Hmox1 (Heme oxygenase 1) in Mus musculus [P14901] (entries 1 to 182 of 365)

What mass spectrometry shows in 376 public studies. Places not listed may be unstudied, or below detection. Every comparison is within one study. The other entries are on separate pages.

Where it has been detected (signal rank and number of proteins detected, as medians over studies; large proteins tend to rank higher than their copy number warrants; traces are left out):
• splenic red pulp macrophages; #11 of 6400 (1 study)
• alveolar macrophages; #67 of 4000 (1 study)
• cultured microglia; #140 of 7000 (1 study)
• bone marrow-derived macrophages (Mus musculus with Mycobacterium avium); #85 of 2100 (1 study)
• pulmonary artery smooth muscle cells; #160 of 2200 (1 study)
• bone marrow-derived macrophages; #240 of 3600 (13 studies, middle half 160 to 330)
• macrophages; #310 of 5500 (2 studies, 170 to 440)
• BV-2 cells; #340 of 6000 (5 studies, 270 to 2500)
• Hoxb8-derived macrophages; #320 of 5100 (2 studies, 230 to 410)
• liver sinusoidal endothelial cells; #410 of 6500 (1 study)
• spleen; #460 of 6300 (12 studies, middle half 290 to 580)
• spermatogonia; #500 of 7300 (1 study)
• lymph node fibroblastic reticular cells; #350 of 2800 (1 study)
• gonadal white adipocytes; #640 of 7600 (1 study)
• small cell lung cancer cells; #580 of 5700 (1 study)
• calvarial osteoblasts; #540 of 4800 (1 study)
• liver-recruited macrophages; #550 of 4600 (1 study)
• preosteoclasts; #620 of 5600 (1 study)
• kidney abscess (Mus musculus with Staphylococcus aureus); #390 of 2100 (1 study)
• bone marrow; #580 of 4400 (4 studies, 410 to 750)
• E0771 cells; #690 of 6000 (1 study)
• immortalized macrophages; #530 of 3400 (2 studies, 480 to 580)
• B16 cells; #690 of 5600 (1 study)
• Pfa1 embryonic fibroblasts; #430 of 1900 (1 study)
• primary hepatocytes; #700 of 4900 (2 studies, 640 to 770)
• TtT/GF cells; #440 of 2000 (1 study)
• lung adenocarcinoma cells; #750 of 5500 (1 study)
• MutuDC cells; #830 of 6400 (1 study)
• immortalized bone marrow-derived macrophages; #690 of 4400 (5 studies, 440 to 2900)
• MIN6 cells; #1000 of 8300 (1 study)
• monocytic MDSCs; #480 of 1900 (1 study)
• femur; #900 of 6200 (1 study)
• GT1-7 cells; #730 of 3700 (1 study)
• lung fibroblasts; #1000 of 7100 (1 study)
• cortical cultures; #800 of 4200 (1 study)
• lens fiber cells; #600 of 2300 (1 study)
• pericytes; #890 of 5000 (1 study)
• Pfa1 cells; #810 of 4100 (1 study)
• forearm bone; #1100 of 6400 (1 study)
• abscess interface (Mus musculus with Staphylococcus aureus); #630 of 2200 (1 study)
• KPK cells; #850 of 3700 (1 study)
• pelvis; #1100 of 6100 (1 study)
• spinal cord macrophages; #1300 of 8400 (1 study)
• bEnd.3 cells; #1100 of 5300 (2 studies, 810 to 1400)
• calvaria; #1000 of 4600 (1 study)
• forepaw; #900 of 3500 (1 study)
• CLU177 cells; #980 of 4100 (1 study)
• hepatocytes; #1300 of 7100 (2 studies, 350 to 2300)
• J774A.1 cells; #1300 of 5900 (1 study)
• peritoneal macrophages; #1400 of 6800 (1 study)
• embryonic stem cells; #1200 of 5000 (25 studies, middle half 870 to 1600)
• LM3 cells; #1300 of 5800 (1 study)
• embryonic fibroblasts; #1300 of 5300 (24 studies, middle half 710 to 1900)
• neuroblastoma tumor; #1600 of 8200 (2 studies, 1100 to 2100)
• RAW264.7 cells (Mus musculus with Streptococcus suis); #940 of 2800 (1 study)
• bone marrow-derived dendritic cells; #990 of 2900 (2 studies, 680 to 1300)
• 3T3-L1 adipocytes; #1000 of 3000 (1 study)
• back skin; #1100 of 3600 (1 study)
• suprachiasmatic nucleus; #730 of 1500 (1 study)
• synovial fluid cells; #1100 of 3100 (1 study)
• C2C12 myotubes; #1200 of 3800 (3 studies, 980 to 2300)
• lens; #1100 of 3100 (2 studies, 710 to 1400)
• mixed forebrain culture; #1100 of 3300 (1 study)
• bone marrow inflammatory monocytes; #1600 of 6700 (1 study)
• cortico-hippocampal neurons; #1200 of 3800 (1 study)
• fetal liver HSPCs; #1200 of 3800 (1 study)
• bone marrow-derived dendritic cells (Mus musculus with Murine coronavirus); #1000 of 2600 (1 study)
• osteoclasts; #1200 of 3400 (1 study)
• fibroblasts; #1700 of 6400 (2 studies, 1600 to 1800)
• cortical cultures (Mus musculus with Human alphaherpesvirus 1); #1400 of 4100 (1 study)
• C2C12 cells; #1700 of 6100 (2 studies, 1300 to 2100)
• saliva; #1100 of 2700 (1 study)
• cortical astrocytes; #1400 of 3900 (2 studies, 480 to 2300)
• NIH-3T3 cells; #1600 of 4900 (7 studies, 1100 to 3600)
• Neuro-2a cells; #1900 of 6900 (3 studies, 1100 to 1900)
• peritoneal exudate cells; #1600 of 4700 (1 study)
• reprogrammed hepatocytes; #1500 of 3800 (1 study)
• visceral adipose tissue; #2200 of 8700 (1 study)
• pluripotent stem cells; #2100 of 7000 (1 study)
• ML-1 cells; #2100 of 7000 (1 study)
• gastruloids; #1800 of 5000 (1 study)
• lung neutrophils; #1600 of 4000 (2 studies, 1600 to 1700)
• N9 microglia; #2100 of 6300 (1 study)
• renal proximal tubule cells; #1200 of 2000 (1 study)
• retinal progenitor cells; #1900 of 4700 (1 study)
• Hoxb8-derived neutrophils; #1700 of 3900 (1 study)
• skin; #2000 of 5500 (2 studies, 1600 to 2500)
• hippocampal neurons; #2300 of 7300 (2 studies, 1400 to 3300)
• mini-oocytes; #2100 of 6000 (1 study)
• gonadal adipose tissue; #2200 of 6400 (1 study)
• podocytes; #2400 of 7400 (1 study)
• epididymal white adipose tissue; #2100 of 5500 (4 studies, 500 to 2800)
• KP-1 cells; #1700 of 3600 (1 study)
• cardiac endothelial cells; #1400 of 2100 (1 study)
• subcutaneous white adipose tissue; #2300 of 6100 (3 studies, 2100 to 2900)
• pancreatic cancer cells; #2500 of 7100 (1 study)
• subcutaneous adipose tissue; #2800 of 8700 (1 study)
• primary myoblasts; #2100 of 5000 (2 studies, 1900 to 2400)
• glomeruli; #3000 of 9700 (1 study)
• cancer-associated fibroblasts; #2300 of 5500 (1 study)
• bone marrow neutrophils; #1900 of 3700 (2 studies, 1800 to 2000)
• peritoneal mast cells; #2200 of 4700 (1 study)
• CGR8 cells; #2500 of 6000 (1 study)
• testis; #3000 of 8400 (3 studies, 2900 to 4500)
• skeletal muscle; #2800 of 7500 (2 studies, 1800 to 3800)
• MEF cells; #2300 of 5100 (1 study)
• heart infarct border zone; #1800 of 2900 (1 study)
• IMG microglial cells; #2900 of 7700 (2 studies, 2500 to 3300)
• AML12 cells; #2100 of 4100 (3 studies, 1700 to 3100)
• bone marrow monocytes; #2200 of 4100 (1 study)
• RAW264.7 cells; #2400 of 5100 (4 studies, 1500 to 2700)
• MPC3 cells; #1700 of 2500 (1 study)
• tenocytes; #2700 of 6200 (1 study)
• pancreatic ductal adenocarcinoma xenograft (Homo sapiens with Mus musculus); #1900 of 2800 (1 study)
• quadriceps muscle; #2400 of 4700 (2 studies, 2300 to 2500)
• adipose tissue; #2900 of 6500 (1 study)
• cytotoxic T cells; #2900 of 6700 (2 studies, 2100 to 3800)
• peripheral nerve; #2000 of 2900 (1 study)
• neural stem cells; #2800 of 6000 (2 studies, 1200 to 4400)
• muscle stem cells; #3000 of 6900 (1 study)
• liver; #2700 of 5700 (54 studies, middle half 2100 to 3200)
• Ba/F3 cells; #2700 of 5300 (2 studies, 1700 to 3700)
• skin fibroblasts; #2700 of 5400 (1 study)
• NCU10K cells; #2200 of 3600 (1 study)
• B16-F10 cells; #3300 of 7400 (1 study)
• heart; #2700 of 4900 (2 studies, 1100 to 4300)
• morula; #2200 of 3300 (1 study)
• BMA3.1A7 cells; #2900 of 5500 (1 study)
• lung; #3100 of 6500 (10 studies, middle half 2500 to 4100)
• hepatoma cells; #3600 of 8600 (1 study)
• lung tumor; #2800 of 5000 (2 studies, 2600 to 2900)
• embryo; #3000 of 5700 (1 study)
• colon; #3800 of 8800 (3 studies, 3100 to 6200)
• sciatic nerve; #3300 of 6700 (4 studies, 2000 to 3700)
• gastrocnemius muscle; #2700 of 4300 (2 studies, 2300 to 3100)
• microglia; #3100 of 5600 (8 studies, middle half 2100 to 3500)
• ovary; #3500 of 6900 (2 studies, 3100 to 3900)
• kidney tubules; #3500 of 6600 (1 study)
• mIMCD-3 cells; #3100 of 5100 (2 studies, 2900 to 3200)
• Hepa 1-6 cells; #3800 of 7800 (1 study)
• kidney; #3600 of 6700 (10 studies, middle half 1800 to 4300)
• CD8+ T cells; #3900 of 7700 (4 studies, 2000 to 5300)
• liver endothelial cells; #2900 of 4100 (1 study)
• prefrontal cortex; #3400 of 5600 (2 studies, 2900 to 3800)
• brown adipose tissue; #3500 of 6000 (3 studies, 2800 to 3800)
• cardiac outflow tract; #3600 of 6200 (1 study)
• thymus; #4100 of 7900 (2 studies, 2900 to 5200)
• glomerulus; #3900 of 7200 (2 studies, 2900 to 4900)
• somites; #4100 of 7800 (1 study)
• hematopoietic progenitor cells; #3800 of 6600 (1 study)
• heart left ventricle; #3300 of 5000 (1 study)
• stomach; #4100 of 7700 (3 studies, 3800 to 4600)
• LLC cells; #3500 of 5500 (1 study)
• cortical neurons; #3700 of 6000 (5 studies, 1500 to 6000)
• AML cells; #3700 of 5600 (1 study)
• paw skin; #4200 of 6900 (2 studies, 3900 to 4500)
• NSC-34 cells; #4000 of 6300 (1 study)
• head; #3900 of 5800 (1 study)
• posterior presomitic mesoderm; #4700 of 7400 (1 study)
• pancreas; #4900 of 7900 (1 study)
• embryo head; #4700 of 7400 (1 study)
• brain endothelial cells; #4900 of 7200 (1 study)
• anterior presomitic mesoderm; #5000 of 7500 (1 study)
• dorsal root ganglion; #5200 of 7900 (3 studies, 3300 to 5200)
• Th2 cells; #4900 of 7100 (1 study)

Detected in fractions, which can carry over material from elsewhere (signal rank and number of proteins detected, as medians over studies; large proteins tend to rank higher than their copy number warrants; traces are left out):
• bone marrow-derived macrophages, phagosomes; #50 of 2100 (1 study)
• small intestinal epithelial cells, membranes; #180 of 6400 (1 study)
• gonadal white adipocytes, culture medium; #200 of 6900 (1 study)
• bone marrow, membranes; #240 of 8500 (1 study)
• hepatic stellate cells, membranes; #230 of 3900 (1 study)
• spleen, integral membranes; #220 of 2200 (1 study)
• J774 macrophages, light membranes; #350 of 3100 (1 study)
• GT1-7 cells, mitochondria; #420 of 3400 (1 study)
• astrocytes, culture medium; #420 of 3400 (1 study)
• embryonic fibroblasts, membranes; #470 of 3700 (1 study)
• GT1-7 cells, light organelle pellet; #490 of 3500 (1 study)
• embryonic stem cells, nucleus; #720 of 6700 (1 study)
• splenic dendritic cells, intracellular compartment; #420 of 1500 (1 study)
• primary hepatocytes, insoluble fraction; #530 of 2200 (1 study)
• Engelbreth-Holm-Swarm sarcoma, extracellular matrix; #480 of 1600 (1 study)
• embryonic stem cells, nuclear extract; #750 of 3800 (1 study)
• MH-S cells, extracellular vesicles; #840 of 4300 (1 study)